## Homozygous R349P desmin knock-in versus wild-type mouse type I muscle fibers

Type I (slow) fibers were laser-microdissected from immunostained soleus and tibialis anterior sections of mice homozygous for the R349P desmin knock-in and of wild-type littermates. R349P in mouse desmin corresponds to the human R350P mutation, a common cause of desminopathy, a myofibrillar myopathy. Desmin is the muscle intermediate filament that anchors Z-discs, the sarcolemma, nuclei and mitochondria.

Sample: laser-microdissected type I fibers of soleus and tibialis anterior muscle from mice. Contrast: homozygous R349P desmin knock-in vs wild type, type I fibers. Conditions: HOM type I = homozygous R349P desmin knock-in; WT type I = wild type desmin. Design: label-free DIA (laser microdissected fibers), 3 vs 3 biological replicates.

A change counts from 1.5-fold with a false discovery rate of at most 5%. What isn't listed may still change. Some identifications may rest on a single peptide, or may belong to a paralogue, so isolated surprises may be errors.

Of 444 proteins compared, 74 were higher and 70 lower in “HOM type I” than in “WT type I”.

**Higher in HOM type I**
gene	fold	same_direction_in	q
Ddb1	11x	3/3	0.04
Xirp2	5.2x	3/3	0.008
H1-4	4.4x	3/3	0.007
Myl6b	4.2x	3/3	0.007
Thbs4	3.9x	3/3	0.007
Col1a1	3.8x	3/3	0.008
Aspn	3.5x	3/3	0.007
Bgn	3.5x	3/3	0.02
E0CYV9	3.4x	3/3	0.03
Hspa5	3.2x	3/3	0.01
A2AL76	3.2x	3/3	0.02
Col4a2	3.1x	3/3	0.007
Mvp	3.1x	3/3	0.01
Xirp1	3x	3/3	0.007
Col6a1	3x	3/3	0.007
Mcam	2.9x	3/3	0.03
Sec11a	2.8x	3/3	0.02
Prelp	2.7x	3/3	0.009
Fhl1	2.7x	3/3	0.04
Slc25a5	2.6x	3/3	0.007
H2bc7/H2bc14/H2bc3/…	2.6x	3/3	0.008
Cyb5r3	2.6x	3/3	0.02
Myh7	2.5x	3/3	0.007
Aldh3a2	2.4x	3/3	0.05
Fbln5	2.4x	3/3	0.03
Mfap5	2.4x	3/3	0.01
Lmna	2.4x	3/3	0.01
H4c1	2.4x	3/3	0.008
Tubb4b	2.3x	3/3	0.02
Rps7	2.2x	3/3	0.02
Dcn	2.2x	3/3	0.01
Dpt	2.1x	3/3	0.04
Rps14	2.1x	3/3	0.008
Atp1b1	2.1x	3/3	0.03
Klhl40	2.1x	3/3	0.008
Psme3	2x	3/3	0.01
Camk2b	2x	3/3	0.009
Dysf	2x	3/3	0.04
Fbn1	2x	3/3	0.02
Igf2bp1	1.9x	3/3	0.04
Ndufa12	1.8x	3/3	0.03
Klhl41	1.8x	3/3	0.02
H1-2/H1-3	1.8x	3/3	0.03
Slmap	1.8x	3/3	0.02
Myh10	1.7x	3/3	0.03
Hspg2	1.6x	3/3	0.05
Ca3	1.6x	3/3	0.03
Flnc	1.6x	3/3	0.03
Tgm2	1.6x	3/3	0.03
Hspa8	1.5x	3/3	0.04
Vdac2	1.5x	3/3	0.05

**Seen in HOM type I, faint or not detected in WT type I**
symbol	replicates_detected
Tmem43	3/3
Eln	3/3
E9PYB0	3/3
Hmcn2	3/3
Cilp2	3/3
A0A087WR50	3/3
Vtn	3/3
Nrap	3/3
Lmcd1	3/3
Avil	3/3
Rpl23	3/3
Ifit1	3/3
Rps18	3/3
Myo18a	3/3
Ewsr1	3/3
S100a10	3/3
Preb	3/3
Rps4x	3/3
Padi2	3/3
Nes	3/3
Asph	3/3
P4hb	3/3
Clu	3/3

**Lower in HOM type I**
symbol	fold	same_direction_in	q
Des	10x	3/3	8e-05
Ndufa5	9.3x	2/2	0.02
Mtnd4	8.1x	2/2	0.008
Atp5mj	7.1x	3/3	0.007
Mylpf	7.1x	2/2	0.008
Lrrc57	6.9x	3/3	0.007
Mybpc2	6.2x	3/3	0.02
Ndufb1	5.7x	2/2	0.007
Agpat3	5.6x	2/2	0.02
Lamb1	5.2x	3/3	0.007
Eci1	4.8x	2/2	0.01
Timm13	4.8x	3/3	0.01
Fh	4.6x	2/2	0.02
Acadl	4.3x	3/3	0.007
Coq9	4.2x	2/2	0.01
Slc27a1	4x	2/2	0.02
Coq3	3.8x	2/2	0.02
Mtnd1	3.8x	3/3	0.007
Acaa2	3.4x	3/3	0.007
Mtarc2	3.3x	2/2	0.04
Cs	3.3x	2/2	0.04
Ckmt2	3x	3/3	0.007
Ndufs8	3x	3/3	0.03
Slc25a3	2.9x	3/3	0.01
Fundc2	2.8x	3/3	0.02
Prxl2a	2.8x	3/3	0.009
Mpc2	2.8x	3/3	0.008
Ndufs6	2.7x	2/2	0.03
Pdhb	2.7x	3/3	0.04
Bdh1	2.6x	3/3	0.04
Pdhx	2.6x	3/3	0.008
Ndufb4	2.5x	3/3	0.007
Idh3g	2.5x	3/3	0.02
Ndufv3	2.4x	3/3	0.02
Etfdh	2.4x	2/2	0.02
Tmem65	2.4x	3/3	0.02
Ndufa10	2.3x	3/3	0.009
Ndufa8	2.2x	3/3	0.01
Vapb	2.2x	3/3	0.01
Ufd1	2.1x	3/3	0.05
Dnaja3	2.1x	3/3	0.008
Etfa	2.1x	3/3	0.02
Slc25a20	2.1x	3/3	0.02
Ndufa3	2x	3/3	0.008
Ybx3	2x	3/3	0.03
Casq1	1.9x	3/3	0.02
Pdha1	1.9x	3/3	0.03
Uqcrb	1.9x	2/2	0.03
Ndufb2	1.9x	3/3	0.03
Cox5a	1.9x	3/3	0.008
Mtch2	1.9x	3/3	0.02
Ndufs4	1.8x	2/2	0.02
Atp5pf	1.8x	3/3	0.01
Prdm16	1.8x	3/3	0.04
Idh2	1.8x	3/3	0.04
Cox7a2	1.8x	3/3	0.03
Tnnt3	1.7x	3/3	0.03
mt-Nd3	1.7x	3/3	0.04
Myh2	1.6x	3/3	0.02
Ndufa2	1.6x	3/3	0.02

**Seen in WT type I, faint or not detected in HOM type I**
gene_or_accession	replicates_detected
Arap1	3/3
A0A1W2P7G5	3/3
Ckap4	3/3
Sucla2	3/3
Mtnd5	3/3
Dbt	3/3
Cpt2	3/3
Phka1	3/3
Flnb	3/3
Bcl2l13	3/3

Desmin itself is among the most reduced proteins, while collagens I, IV and VI, small leucine-rich proteoglycans such as biglycan, asporin and decorin, and the Z-disc repair proteins Xirp1 and Xirp2 rise, consistent with fibrosis and myofibrillar remodelling. Mitochondrial proteins fall broadly, including mtDNA-encoded Mtnd1 and Mtnd4, complex I subunits, TCA cycle and fatty acid oxidation enzymes. Fast isoforms (Mybpc2, Mylpf, Tnnt3) are lower and Myh7 higher.